Title: Protein abundance in mock-infected human Calu-3 lung epithelial cells, 2 h (rows 1–289 of 7519)

Calu-3 is a human lung adenocarcinoma cell line that forms airway-like epithelial layers and naturally expresses ACE2 and TMPRSS2, so it is widely used to study SARS coronaviruses. These cells were mock-infected with culture medium alone and harvested 2 hours later as the uninfected reference for an infection time course. Whole-cell protein content was measured by label-free data-independent acquisition mass spectrometry.

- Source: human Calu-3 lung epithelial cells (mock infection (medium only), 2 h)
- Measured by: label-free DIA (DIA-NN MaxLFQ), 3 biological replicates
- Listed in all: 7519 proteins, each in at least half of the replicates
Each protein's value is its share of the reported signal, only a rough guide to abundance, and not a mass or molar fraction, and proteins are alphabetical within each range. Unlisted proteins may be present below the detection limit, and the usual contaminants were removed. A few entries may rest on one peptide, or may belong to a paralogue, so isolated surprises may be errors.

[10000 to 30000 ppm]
Histone H4 (H4C1); Keratin, type I cytoskeletal 18 (KRT18); Keratin, type I cytoskeletal 19 (KRT19); Keratin, type II cytoskeletal 8 (KRT8); Peptidyl-prolyl cis-trans isomerase A (PPIA); Protein S100-A6 (S100A6).

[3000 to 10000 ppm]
Neuroblast differentiation-associated protein AHNAK (AHNAK); Fructose-bisphosphate aldolase A (ALDOA); Annexin A1 (ANXA1); Annexin A2 (ANXA2); Annexin A4 (ANXA4); Chloride intracellular channel protein 1 (CLIC1); Alpha-enolase (ENO1); Glyceraldehyde-3-phosphate dehydrogenase (GAPDH).
Heterogeneous nuclear ribonucleoproteins A2/B1 (HNRNPA2B1); Heat shock protein HSP 90-beta (HSP90AB1); Endoplasmin (HSP90B1); Endoplasmic reticulum chaperone BiP (HSPA5); Heat shock cognate 71 kDa protein (HSPA8); Stress-70 protein, mitochondrial (HSPA9); 60 kDa heat shock protein, mitochondrial (HSPD1); 10 kDa heat shock protein, mitochondrial (HSPE1).
Keratin, type II cytoskeletal 7 (KRT7); L-lactate dehydrogenase A chain (LDHA); L-lactate dehydrogenase B chain (LDHB); Migration and invasion enhancer 1 (MIEN1); Nucleophosmin (NPM1); Protein disulfide-isomerase A6 (PDIA6); Profilin-1 (PFN1); Phosphoglycerate kinase 1 (PGK1).
Pyruvate kinase PKM (PKM); Plectin (PLEC); Peptidyl-prolyl cis-trans isomerase B (PPIB); Peroxiredoxin-1 (PRDX1); Peroxiredoxin-6 (PRDX6); Large ribosomal subunit protein eL29 (RPL29); Transgelin-2 (TAGLN2); Triosephosphate isomerase (TPI1).
14-3-3 protein zeta/delta (YWHAZ).

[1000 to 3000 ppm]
Alpha-actinin-4 (ACTN4); Anterior gradient protein 2 homolog (AGR2); Retinaldehyde dehydrogenase 3 (ALDH1A3); Fructose-bisphosphate aldolase C (ALDOC); Annexin A11 (ANXA11); Annexin A5 (ANXA5); Sodium/potassium-transporting ATPase subunit beta-1 (ATP1B1); ATP synthase F(1) complex subunit alpha, mitochondrial (ATP5F1A); ATP synthase F(1) complex subunit beta, mitochondrial (ATP5F1B); ATP synthase F(0) complex subunit g, mitochondrial (ATP5MG); B-cell receptor-associated protein 31 (BCAP31); Calreticulin (CALR); Calnexin (CANX); Adenylyl cyclase-associated protein 1 (CAP1); T-complex protein 1 subunit theta (CCT8); Cofilin-1 (CFL1); UMP-CMP kinase (CMPK1).
Cathepsin D (CTSD); Src substrate cortactin (CTTN); Elongation factor 1-delta (EEF1D); Elongation factor 1-gamma (EEF1G); Elongation factor 2 (EEF2); Endoplasmic reticulum resident protein 29 (ERP29); Ezrin (EZR); Filamin-A (FLNA); Glucose-6-phosphate 1-dehydrogenase (G6PD); Aspartate aminotransferase, mitochondrial (GOT2); Glucose-6-phosphate isomerase (GPI); Growth factor receptor-bound protein 7 (GRB7); Glutathione S-transferase P (GSTP1); Histone H1.5 (H1-5); High mobility group protein HMG-I/HMG-Y (HMGA1); Heterogeneous nuclear ribonucleoprotein A1 (HNRNPA1); Heterogeneous nuclear ribonucleoprotein A3 (HNRNPA3).
Heterogeneous nuclear ribonucleoprotein A/B (HNRNPAB); Heterogeneous nuclear ribonucleoproteins C1/C2 (HNRNPC); Heterogeneous nuclear ribonucleoprotein D0 (HNRNPD); Heterogeneous nuclear ribonucleoprotein K (HNRNPK); Heterogeneous nuclear ribonucleoprotein M (HNRNPM); Heterogeneous nuclear ribonucleoprotein U (HNRNPU); Heat shock protein HSP 90-alpha (HSP90AA1); Isocitrate dehydrogenase [NADP] cytoplasmic (IDH1); Integrin beta-1 (ITGB1); LIM and SH3 domain protein 1 (LASP1); Galectin-3 (LGALS3); Galectin-4 (LGALS4); Prelamin-A/C (LMNA); Leucine-rich repeat-containing protein 59 (LRRC59); Malate dehydrogenase, cytoplasmic (MDH1); Malate dehydrogenase, mitochondrial (MDH2); Cytochrome c oxidase subunit 2 (MT-CO2).
Major vault protein (MVP); Myosin-9 (MYH9); Myosin light polypeptide 6 (MYL6); Nicotinamide phosphoribosyltransferase (NAMPT); Nucleolin (NCL); Ninein (NIN); Protein disulfide-isomerase (P4HB); Poly(rC)-binding protein 1 (PCBP1); Protein disulfide-isomerase A3 (PDIA3); Protein disulfide-isomerase A4 (PDIA4); Prothymosin alpha (PTMA); Ras-related protein Rab-7a (RAB7A); Small ribosomal subunit protein RACK1 (RACK1); GTP-binding nuclear protein Ran (RAN); Large ribosomal subunit protein uL1 (RPL10A); Large ribosomal subunit protein eL13 (RPL13); Large ribosomal subunit protein eL14 (RPL14).
Large ribosomal subunit protein eL15 (RPL15); Large ribosomal subunit protein eL18 (RPL18); Large ribosomal subunit protein eL19 (RPL19); Large ribosomal subunit protein eL22 (RPL22); Large ribosomal subunit protein uL23 (RPL23A); Large ribosomal subunit protein eL27 (RPL27); Large ribosomal subunit protein uL15 (RPL27A); Large ribosomal subunit protein eL31 (RPL31); Large ribosomal subunit protein eL33 (RPL35A); Large ribosomal subunit protein uL4 (RPL4); Large ribosomal subunit protein eL6 (RPL6); Large ribosomal subunit protein uL30 (RPL7); Large ribosomal subunit protein eL8 (RPL7A); Large ribosomal subunit protein uL2 (RPL8); Large ribosomal subunit protein P1 (RPLP1); Large ribosomal subunit protein P2 (RPLP2); Small ribosomal subunit protein uS11 (RPS14).
Small ribosomal subunit protein uS8 (RPS15A); Small ribosomal subunit protein uS9 (RPS16); Small ribosomal subunit protein uS13 (RPS18); Small ribosomal subunit protein uS5 (RPS2); Small ribosomal subunit protein uS10 (RPS20); Small ribosomal subunit protein eS25 (RPS25); Small ribosomal subunit protein uS3 (RPS3); Small ribosomal subunit protein eS1 (RPS3A); Small ribosomal subunit protein eS4, X isoform (RPS4X); Small ribosomal subunit protein eS6 (RPS6); Small ribosomal subunit protein eS7 (RPS7); Small ribosomal subunit protein eS8 (RPS8); Small ribosomal subunit protein uS4 (RPS9); Small ribosomal subunit protein uS2 (RPSA); Reticulon-4 (RTN4); Protein S100-A10 (S100A10); Protein S100-A11 (S100A11).
Protein S100-P (S100P); Solute carrier family 25 member 3 (SLC25A3); ADP/ATP translocase 2 (SLC25A5); Small nuclear ribonucleoprotein E (SNRPE); Serine/arginine-rich splicing factor 3 (SRSF3); Stress-induced-phosphoprotein 1 (STIP1); Heterogeneous nuclear ribonucleoprotein Q (SYNCRIP); Transaldolase (TALDO1); Protein-glutamine gamma-glutamyltransferase 2 (TGM2); Transketolase (TKT); Tropomyosin alpha-3 chain (TPM3); Transcription intermediary factor 1-beta (TRIM28); Tubulin beta chain (TUBB); Tubulin beta-4B chain (TUBB4B); Elongation factor Tu, mitochondrial (TUFM); Thioredoxin (TXN); Ubiquitin-like modifier-activating enzyme 1 (UBA1).
Non-selective voltage-gated ion channel VDAC1 (VDAC1); Non-selective voltage-gated ion channel VDAC2 (VDAC2); Vimentin (VIM); X-ray repair cross-complementing protein 5 (XRCC5); X-ray repair cross-complementing protein 6 (XRCC6); 14-3-3 protein beta/alpha (YWHAB); 14-3-3 protein epsilon (YWHAE); 14-3-3 protein theta (YWHAQ).

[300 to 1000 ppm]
Alanine--tRNA ligase, cytoplasmic (AARS1); Actin-related protein 2 (ACTR2); Actin-related protein 3 (ACTR3); Adenosylhomocysteinase (AHCY); Acidic leucine-rich nuclear phosphoprotein 32 family member A (ANP32A); Annexin A3 (ANXA3); Adenine phosphoribosyltransferase (APRT); Rho GDP-dissociation inhibitor 1 (ARHGDIA); Bifunctional purine biosynthesis protein ATIC (ATIC); Sodium/potassium-transporting ATPase subunit alpha-1 (ATP1A1); Flavin reductase (NADPH) (BLVRB).
Calumenin (CALU); Calpain small subunit 1 (CAPNS1); T-complex protein 1 subunit beta (CCT2); T-complex protein 1 subunit gamma (CCT3); T-complex protein 1 subunit delta (CCT4); T-complex protein 1 subunit zeta (CCT6A); T-complex protein 1 subunit zeta-2 (CCT6B); T-complex protein 1 subunit eta (CCT7); Charged multivesicular body protein 4b (CHMP4B); Clathrin heavy chain 1 (CLTC); Cytosolic non-specific dipeptidase (CNDP2).
Coactosin-like protein (COTL1); Cytochrome c oxidase subunit 4 isoform 1, mitochondrial (COX4I1); Quinone oxidoreductase (CRYZ); Delta(3,5)-Delta(2,4)-dienoyl-CoA isomerase, mitochondrial (ECH1); Elongation factor 1-alpha 2 (EEF1A2); Elongation factor 1-beta (EEF1B2); Eukaryotic initiation factor 4A-I (EIF4A1); Eukaryotic translation initiation factor 6 (EIF6); Beta-enolase (ENO3); Receptor tyrosine-protein kinase erbB-2 (ERBB2); Electron transfer flavoprotein subunit alpha, mitochondrial (ETFA).
Electron transfer flavoprotein subunit beta (ETFB); Fatty acid synthase (FASN); rRNA 2'-O-methyltransferase fibrillarin (FBL); Farnesyl pyrophosphate synthase (FDPS); Neutral alpha-glucosidase AB (GANAB); Glycine--tRNA ligase (GARS1); Glutamine--fructose-6-phosphate aminotransferase [isomerizing] 1 (GFPT1); Lactoylglutathione lyase (GLO1); Glutathione reductase, mitochondrial (GSR); Glutathione S-transferase omega-1 (GSTO1); Histone H3-7 (H3-7).
Trifunctional enzyme subunit alpha, mitochondrial (HADHA); Hepatoma-derived growth factor (HDGF); Adenosine 5'-monophosphoramidase HINT1 (HINT1); Signal peptide peptidase (HM13); Heterogeneous nuclear ribonucleoprotein F (HNRNPF); Very-long-chain 3-oxoacyl-CoA reductase (HSD17B12); Heat shock 70 kDa protein 4 (HSPA4); Hypoxia up-regulated protein 1 (HYOU1); Importin subunit beta-1 (KPNB1); Neutrophil gelatinase-associated lipocalin (LCN2); Plastin-2 (LCP1).
Lamin-B1 (LMNB1); Core histone macro-H2A.1 (MACROH2A1); Matrin-3 (MATR3); Microsomal glutathione S-transferase 1 (MGST1); Nascent polypeptide-associated complex subunit alpha, muscle-specific form (NACA); Asparagine--tRNA ligase, cytoplasmic (NARS1); Neutral cholesterol ester hydrolase 1 (NCEH1); Nucleoside diphosphate kinase A (NME1); Non-POU domain-containing octamer-binding protein (NONO); Proliferation-associated protein 2G4 (PA2G4); Parkinson disease protein 7 (PARK7).
Pterin-4-alpha-carbinolamine dehydratase (PCBD1); Phosphatidylethanolamine-binding protein 1 (PEBP1); ATP-dependent 6-phosphofructokinase, platelet type (PFKP); 6-phosphogluconate dehydrogenase, decarboxylating (PGD); Prohibitin 1 (PHB1); Prohibitin-2 (PHB2); Inorganic pyrophosphatase 2, mitochondrial (PPA2); Thioredoxin-dependent peroxide reductase, mitochondrial (PRDX3); Peroxiredoxin-5, mitochondrial (PRDX5); Prosaposin (PSAP); Proteasome subunit beta type-1 (PSMB1).
Proteasome activator complex subunit 1 (PSME1); Glycogen phosphorylase, brain form (PYGB); Ras-related protein Rab-5C (RAB5C); RNA-binding protein Raly (RALY); RNA-binding motif protein, X chromosome (RBMX); Large ribosomal subunit protein uL5 (RPL11); Large ribosomal subunit protein uL11 (RPL12); Large ribosomal subunit protein uL14 (RPL23); Large ribosomal subunit protein eL24 (RPL24); Large ribosomal subunit protein uL3 (RPL3); Large ribosomal subunit protein eL32 (RPL32).
Large ribosomal subunit protein eL34 (RPL34); Large ribosomal subunit protein uL29 (RPL35); Large ribosomal subunit protein uL18 (RPL5); Large ribosomal subunit protein uL6 (RPL9); Large ribosomal subunit protein uL10 (RPLP0); Dolichyl-diphosphooligosaccharide--protein glycosyltransferase subunit 1 (RPN1); Small ribosomal subunit protein uS17 (RPS11); Small ribosomal subunit protein uS19 (RPS15); Small ribosomal subunit protein eS21 (RPS21); Small ribosomal subunit protein uS12 (RPS23); Small ribosomal subunit protein eS24 (RPS24).
Small ribosomal subunit protein eS28 (RPS28); RuvB-like 1 (RUVBL1); Septin-9 (SEPTIN9); Splicing factor, proline- and glutamine-rich (SFPQ); U1 small nuclear ribonucleoprotein 70 kDa (SNRNP70); Superoxide dismutase [Cu-Zn] (SOD1); Spectrin beta chain, non-erythrocytic 1 (SPTBN1); Serine/arginine-rich splicing factor 1 (SRSF1); Single-stranded DNA-binding protein, mitochondrial (SSBP1); Activated RNA polymerase II transcriptional coactivator p15 (SUB1); Transmembrane emp24 domain-containing protein 10 (TMED10).
Lamina-associated polypeptide 2, isoform alpha (TMPO); Thymosin beta-4 (TMSB4X); Tumor protein D54 (TPD52L2); Heat shock protein 75 kDa, mitochondrial (TRAP1); Ubiquitin-associated protein 2-like (UBAP2L); Valine--tRNA ligase (VARS1); Vinculin (VCL); Transitional endoplasmic reticulum ATPase (VCP); Non-selective voltage-gated ion channel VDAC3 (VDAC3); Tryptophan--tRNA ligase, cytoplasmic (WARS1); WD repeat-containing protein 1 (WDR1).
Y-box-binding protein 1 (YBX1); 14-3-3 protein gamma (YWHAG).

The simple-epithelium keratins 8, 18, 19 and 7 are among the most abundant proteins, with keratin 8 at the top, as expected for an adenocarcinoma-derived line. Glycolytic enzymes, chaperones and annexins fill much of the top. The mucus-associated protein AGR2 also ranks high, consistent with the secretory airway character of Calu-3.